== cysH Phosphoadenosine 5'-phosphosulfate reductase, Zymomonas mobilis ==

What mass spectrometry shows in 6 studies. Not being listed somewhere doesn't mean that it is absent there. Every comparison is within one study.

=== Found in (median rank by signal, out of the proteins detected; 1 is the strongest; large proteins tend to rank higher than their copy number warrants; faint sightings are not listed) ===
• cultured cells	#570 of 1500 (6 studies, 410 to 740)

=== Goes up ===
• cellobiose-adapted growth vs glucose growth, in cell pellets of Zymomonas mobilis ZM4 expressing Caulobacter crescentus glycosyl hydrolase GH3: 2x (n=3)
• cellobiose-adapted growth vs glucose growth, in extracellular fraction (culture supernatant) of Zymomonas mobilis ZM4 expressing Caulobacter crescentus glycosyl hydrolase GH3: 1.6x (n=3)
• aerobic vs anaerobic growth, rich medium, growth phase, in Zymomonas mobilis ZM4 cells grown in rich medium with glucose: 3.1x (n=3)
• aerobic vs anaerobic growth, rich medium, stationary phase, in Zymomonas mobilis ZM4 cells grown in rich medium with glucose: 3.5x (n=3)
• minimal vs rich medium, anaerobic, growth phase, in Zymomonas mobilis ZM4 cells grown in minimal medium with glucose vs Zymomonas mobilis ZM4 cells grown in rich medium with glucose: 1.8x (n=3)
• 100% hydrolysate vs minimal medium, in Zymomonas mobilis ZM4 cultures grown anaerobically: 2x (n=3)